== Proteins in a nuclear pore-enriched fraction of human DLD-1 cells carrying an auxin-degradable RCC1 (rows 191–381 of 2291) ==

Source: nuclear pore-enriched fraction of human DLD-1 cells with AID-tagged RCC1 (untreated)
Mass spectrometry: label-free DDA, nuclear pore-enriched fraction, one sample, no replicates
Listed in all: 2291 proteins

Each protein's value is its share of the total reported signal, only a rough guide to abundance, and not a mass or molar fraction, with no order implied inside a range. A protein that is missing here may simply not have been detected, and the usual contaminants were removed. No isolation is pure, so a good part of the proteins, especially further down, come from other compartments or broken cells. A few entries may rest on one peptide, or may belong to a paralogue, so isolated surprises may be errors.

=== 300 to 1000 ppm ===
Aladin (AAAS)  known location: nucleus and nuclear pore complex
Protein AATF (AATF)  known location: nucleus and nucleolus
Alpha-actinin-4 (ACTN4)  known location: nucleus and cytoplasm
Afadin (AFDN)  known location: cell junction and adherens junction
A-kinase anchor protein 9 (AKAP9)  known location: Golgi and cytoplasm
AP-2 complex subunit alpha-2 (AP2A2)  known location: cell membrane and membrane
AP-2 complex subunit beta (AP2B1)  known location: cell membrane and membrane
Actin-related protein 2/3 complex subunit 2 (ARPC2)  known location: cytoplasm and cytoskeleton
BAR/IMD domain-containing adapter protein 2-like 1 (BAIAP2L1)  known location: cytoplasm and cytoskeleton
Bromodomain adjacent to zinc finger domain protein 1A (BAZ1A)  known location: nucleus
Bcl-2-associated transcription factor 1 (BCLAF1)  known location: cytoplasm and nucleus
Bromodomain-containing protein 2 (BRD2)  known location: nucleus and chromosome
Complement decay-accelerating factor (CD55)  known location: cell membrane and secreted
CD59 glycoprotein (CD59)  known location: cell membrane and secreted
Serine/threonine-protein kinase MRCK alpha (CDC42BPA)  known location: cytoplasm and cell projection
Serine/threonine-protein kinase MRCK beta (CDC42BPB)  known location: cytoplasm and cell membrane
Cell division cycle 5-like protein (CDC5L)  known location: nucleus and cytoplasm
CUB domain-containing protein 1 (CDCP1)  known location: cell membrane and secreted
CCAAT/enhancer-binding protein zeta (CEBPZ)  known location: nucleus
Chromosome alignment-maintaining phosphoprotein 1 (CHAMP1)  known location: nucleus and chromosome
Cold-inducible RNA-binding protein (CIRBP)  known location: nucleus and nucleoplasm
CAP-Gly domain-containing linker protein 2 (CLIP2)  known location: cytoplasm and cytoskeleton
N-acylneuraminate cytidylyltransferase (CMAS)  known location: nucleus
Cleavage and polyadenylation specificity factor subunit 1 (CPSF1)  known location: nucleus and nucleoplasm
Cleavage and polyadenylation specificity factor subunit 6 (CPSF6)  known location: nucleus and nucleoplasm
Beta/gamma crystallin domain-containing protein 1 (CRYBG1)
Cysteine and glycine-rich protein 1 (CSRP1)  known location: nucleus
Cleavage stimulation factor subunit 1 (CSTF1)  known location: nucleus
Catenin alpha-1 (CTNNA1)  known location: cytoplasm and cytoskeleton
Catenin beta-1 (CTNNB1)  known location: cytoplasm and nucleus
Drebrin-like protein (DBNL)  known location: cytoplasm and cytoskeleton
DNA damage-binding protein 1 (DDB1)  known location: cytoplasm and nucleus
ATP-dependent RNA helicase DDX1 (DDX1)  known location: nucleus and cytoplasm
Probable ATP-dependent RNA helicase DDX23 (DDX23)  known location: nucleus and chromosome
Spliceosome RNA helicase DDX39B (DDX39B)  known location: nucleus and cytoplasm
Probable ATP-dependent RNA helicase DDX46 (DDX46)  known location: nucleus and cajal body
H/ACA ribonucleoprotein complex subunit DKC1 (DKC1)  known location: nucleus and nucleolus
Disks large homolog 1 (DLG1)  known location: cell membrane and basolateral cell membrane
Dynamin-2 (DNM2)  known location: cytoplasm and cytoskeleton
Zinc finger protein ubi-d4 (DPF2)  known location: nucleus and cytoplasm
Elongation factor 1-alpha 1 (EEF1A1)  known location: cytoplasm and nucleus
Elongation factor 1-alpha 2 (EEF1A2)  known location: endoplasmic reticulum
Eukaryotic translation initiation factor 2A (EIF2A)
E1A-binding protein p400 (EP400)  known location: nucleus
Protein 4.1 (EPB41)  known location: cytoplasm and cytoskeleton
Epithelial cell adhesion molecule (EPCAM)  known location: lateral cell membrane and cell junction
Epidermal growth factor receptor kinase substrate 8 (EPS8)  known location: cytoplasm and cell cortex
Protein FAM98B (FAM98B)  known location: nucleus and cytoplasm
Phenylalanine--tRNA ligase beta subunit (FARSB)  known location: cytoplasm
Pre-mRNA 3'-end-processing factor FIP1 (FIP1L1)  known location: nucleus
Flotillin-1 (FLOT1)  known location: cell membrane and endosome
Transcriptional repressor p66-alpha (GATAD2A)  known location: nucleus and chromosome
General transcription factor 3C polypeptide 1 (GTF3C1)  known location: nucleus
General transcription factor 3C polypeptide 4 (GTF3C4)  known location: nucleus
Histone deacetylase 1 (HDAC1)  known location: nucleus
Histone deacetylase 2 (HDAC2)  known location: nucleus and cytoplasm
HEAT repeat-containing protein 1 (HEATR1)  known location: nucleus and nucleolus
Heterogeneous nuclear ribonucleoprotein A/B (HNRNPAB)  known location: nucleus and cytoplasm
Heterogeneous nuclear ribonucleoprotein D0 (HNRNPD)  known location: nucleus and cytoplasm
Heterogeneous nuclear ribonucleoprotein L-like (HNRNPLL)
Isoleucine--tRNA ligase, cytoplasmic (IARS1)  known location: cytoplasm and cytosol
Protein Red (IK)  known location: nucleus and nucleoplasm
Sickle tail protein homolog (KIAA1217)  known location: cytoplasm and cytoskeleton
Kinesin-like protein KIF2A (KIF2A)  known location: cytoplasm and cytoskeleton
Kinesin-like protein KIF2C (KIF2C)  known location: cytoplasm and cytoskeleton
Ladinin-1 (LAD1)  known location: secreted and extracellular space
Galectin-3 (LGALS3)  known location: cytoplasm and nucleus
Galectin-8 (LGALS8)  known location: cytoplasmic vesicle and cytoplasm
DNA ligase 3 (LIG3)  known location: mitochondrion and nucleus
LLGL scribble cell polarity complex component 2 (LLGL2)  known location: cytoplasm
Lipolysis-stimulated lipoprotein receptor (LSR)  known location: cell membrane and cell junction
Leucine zipper protein 1 (LUZP1)  known location: cytoplasm and cytoskeleton
Ensconsin (MAP7)  known location: cytoplasm and perinuclear region
Methionine aminopeptidase 1 (METAP1)  known location: cytoplasm
Double-strand break repair protein MRE11 (MRE11)  known location: nucleus and chromosome
Metastasis-associated protein MTA2 (MTA2)  known location: nucleus
C-1-tetrahydrofolate synthase, cytoplasmic (MTHFD1)  known location: cytoplasm
Exosome RNA helicase MTR4 (MTREX)  known location: nucleus and nucleoplasm
Myosin-10 (MYH10)  known location: cell projection and lamellipodium
Myosin-14 (MYH14)
Unconventional myosin-XVIIIa (MYO18A)  known location: Golgi and cytoplasm
60S ribosome subunit biogenesis protein NIP7 homolog (NIP7)  known location: nucleus and nucleolus
28S rRNA (cytosine(4447)-C(5))-methyltransferase (NOP2)  known location: nucleus and nucleolus
Nuclear pore complex protein Nup107 (NUP107)  known location: nucleus and nuclear pore complex
Nuclear pore complex protein Nup155 (NUP155)  known location: nucleus and nuclear pore complex
Nucleoporin NUP188 (NUP188)  known location: nucleus and nuclear pore complex
Nucleoporin NUP35 (NUP35)  known location: nucleus and nuclear pore complex
Nucleoporin Nup37 (NUP37)  known location: chromosome and centromere
Nucleoporin Nup43 (NUP43)  known location: chromosome and centromere
Nuclear pore complex protein Nup50 (NUP50)  known location: nucleus and nuclear pore complex
Nucleoporin p54 (NUP54)  known location: nucleus and nuclear pore complex
Nucleoporin p58/p45 (NUP58)  known location: nucleus and nuclear pore complex
Nuclear pore glycoprotein p62 (NUP62)  known location: nucleus and nuclear pore complex
Nuclear pore complex protein Nup88 (NUP88)  known location: nucleus and nuclear pore complex
Nuclear RNA export factor 1 (NXF1)  known location: nucleus and nucleoplasm
Occludin (OCLN)  known location: cell membrane and cell junction
Proliferation-associated protein 2G4 (PA2G4)  known location: cytoplasm and nucleus
Protein polybromo-1 (PBRM1)  known location: nucleus
Poly(rC)-binding protein 1 (PCBP1)  known location: nucleus and cytoplasm
Proliferating cell nuclear antigen (PCNA)  known location: nucleus
Pericentrin (PCNT)  known location: cytoplasm and cytoskeleton
Sister chromatid cohesion protein PDS5 homolog B (PDS5B)  known location: nucleus
Pleckstrin homology-like domain family B member 2 (PHLDB2)  known location: cytoplasm and cell cortex
Pyruvate kinase PKM (PKM)  known location: cytoplasm and nucleus
Plakophilin-3 (PKP3)  known location: nucleus and cell junction
Pleiotropic regulator 1 (PLRG1)  known location: nucleus
Bifunctional polynucleotide phosphatase/kinase (PNKP)  known location: nucleus and chromosome
Pinin (PNN)  known location: nucleus and cell junction
Pogo transposable element with ZNF domain (POGZ)  known location: nucleus and chromosome
DNA-directed RNA polymerase I subunit RPA1 (POLR1A)  known location: nucleus and nucleolus
DNA-dependent protein kinase catalytic subunit (PRKDC)  known location: nucleus and nucleolus
U4/U6 small nuclear ribonucleoprotein Prp4 (PRPF4)  known location: nucleus
Pre-mRNA-processing factor 6 (PRPF6)  known location: nucleus and nucleoplasm
Poly(U)-binding-splicing factor PUF60 (PUF60)  known location: nucleus
Periodic tryptophan protein 2 homolog (PWP2)  known location: nucleus and nucleolus
Glutamine--tRNA ligase (QARS1)  known location: cytoplasm and cytosol
Double-strand-break repair protein rad21 homolog (RAD21)  known location: nucleus and chromosome
DNA repair protein RAD50 (RAD50)  known location: nucleus and chromosome
Ran GTPase-activating protein 1 (RANGAP1)  known location: cytoplasm and nucleus
E3 ubiquitin-protein ligase RBBP6 (RBBP6)  known location: nucleus and nucleolus
RNA-binding protein 15 (RBM15)  known location: nucleus and nucleoplasm
RNA-binding protein 39 (RBM39)  known location: nucleus
Regulator of chromosome condensation (RCC1)  known location: nucleus and chromosome
Replication factor C subunit 1 (RFC1)  known location: nucleus
Telomere-associated protein RIF1 (RIF1)  known location: nucleus and chromosome
RNA-binding protein with serine-rich domain 1 (RNPS1)  known location: nucleus and cytoplasm
Large ribosomal subunit protein uL4 (RPL4)  known location: cytoplasm
Dolichyl-diphosphooligosaccharide--protein glycosyltransferase subunit 1 (RPN1)  known location: endoplasmic reticulum and melanosome
Small ribosomal subunit protein uS2 (RPSA)  known location: cell membrane and cytoplasm
RuvB-like 2 (RUVBL2)  known location: nucleus and nucleoplasm
Scaffold attachment factor B2 (SAFB2)  known location: cytoplasm and nucleus
Histone deacetylase complex subunit SAP18 (SAP18)  known location: nucleus and cytoplasm
U4/U6.U5 tri-snRNP-associated protein 1 (SART1)  known location: nucleus
Protein SEC13 homolog (SEC13)  known location: cytoplasmic vesicle and copii-coated vesicle membrane
Nucleoporin SEH1 (SEH1L)  known location: chromosome and centromere
Septin-10 (SEPTIN10)  known location: cytoplasm and cytoskeleton
Septin-8 (SEPTIN8)  known location: cytoplasm and cytoskeleton
Splicing factor 1 (SF1)  known location: nucleus
Splicing factor 3A subunit 1 (SF3A1)  known location: nucleus
SH3 domain-binding glutamic acid-rich-like protein 2 (SH3BGRL2)  known location: nucleus
Signal-induced proliferation-associated 1-like protein 1 (SIPA1L1)  known location: cytoplasm and cytoskeleton
SWI/SNF-related matrix-associated actin-dependent regulator of chromatin subfamily A member 5 (SMARCA5)  known location: nucleus and chromosome
SWI/SNF-related matrix-associated actin-dependent regulator of chromatin subfamily E member 1 (SMARCE1)  known location: nucleus
Structural maintenance of chromosomes protein 5 (SMC5)  known location: nucleus and chromosome
Structural maintenance of chromosomes protein 6 (SMC6)  known location: nucleus and chromosome
WD40 repeat-containing protein SMU1 (SMU1)  known location: cytoplasm and nucleus
Staphylococcal nuclease domain-containing protein 1 (SND1)  known location: cytoplasm and nucleus
U5 small nuclear ribonucleoprotein 40 kDa protein (SNRNP40)  known location: nucleus
SNW domain-containing protein 1 (SNW1)  known location: nucleus
Protein SON (SON)  known location: nucleus
S1 RNA-binding domain-containing protein 1 (SRBD1)
Serine/arginine repetitive matrix protein 1 (SRRM1)  known location: nucleus
Cohesin subunit SA-2 (STAG2)  known location: nucleus and chromosome
SUN domain-containing protein 1 (SUN1)  known location: nucleus
Transcription elongation factor SPT5 (SUPT5H)  known location: nucleus
Transcription elongation factor SPT6 (SUPT6H)  known location: nucleus
Transcription initiation factor TFIID subunit 5 (TAF5)  known location: nucleus
Protein TASOR (TASOR)  known location: nucleus and chromosome
Protein TASOR 2 (TASOR2)
Transforming growth factor-beta-induced protein ig-h3 (TGFBI)  known location: secreted and extracellular space
THO complex subunit 3 (THOC3)  known location: nucleus
THO complex subunit 5 (THOC5)  known location: nucleus and cytoplasm
THO complex subunit 6 (THOC6)  known location: nucleus
Tight junction protein ZO-3 (TJP3)  known location: cell membrane and cell junction
c("Lamina-associated polypeptide 2, isoforms beta/gamma (TMPO)
182 kDa tankyrase-1-binding protein (TNKS1BP1)  known location: nucleus and cytoplasm
TP53-binding protein 1 (TP53BP1)  known location: nucleus and chromosome
Targeting protein for Xklp2 (TPX2)  known location: nucleus and cytoplasm
E3 ubiquitin/ISG15 ligase TRIM25 (TRIM25)  known location: cytoplasm and stress granule
Transcription intermediary factor 1-beta (TRIM28)  known location: nucleus
Uveal autoantigen with coiled-coil domains and ankyrin repeats (UACA)  known location: nucleus and cytoplasm
E3 ubiquitin-protein ligase UHRF1 (UHRF1)  known location: nucleus
Ubiquitin carboxyl-terminal hydrolase 39 (USP39)  known location: nucleus
U3 small nucleolar RNA-associated protein 4 homolog (UTP4)  known location: nucleus and nucleolus
Vasodilator-stimulated phosphoprotein (VASP)  known location: cytoplasm and cytoskeleton
Villin-like protein (VILL)
Serine/threonine-protein kinase VRK1 (VRK1)  known location: nucleus and cytoplasm
WD repeat-containing protein 1 (WDR1)  known location: cytoplasm and cytoskeleton
WD repeat-containing protein 3 (WDR3)  known location: nucleus and nucleolus
pre-mRNA 3' end processing protein WDR33 (WDR33)  known location: nucleus
WD repeat-containing protein 43 (WDR43)  known location: nucleus and nucleolus
WD repeat-containing protein 5 (WDR5)  known location: nucleus
DNA repair protein XRCC1 (XRCC1)  known location: nucleus and chromosome
X-ray repair cross-complementing protein 5 (XRCC5)  known location: nucleus and nucleolus
Tyrosine--tRNA ligase, cytoplasmic (YARS1)  known location: cytoplasm and nucleus
YLP motif-containing protein 1 (YLPM1)  known location: nucleus
Zinc finger RNA-binding protein (ZFR)  known location: nucleus and cytoplasm
Zinc finger MYM-type protein 2 (ZMYM2)  known location: nucleus
MYND-type zinc finger-containing chromatin reader ZMYND8 (ZMYND8)  known location: nucleus and chromosome
BUB3-interacting and GLEBS motif-containing protein ZNF207 (ZNF207)  known location: nucleus and chromosome
Zinc finger protein 638 (ZNF638)  known location: nucleus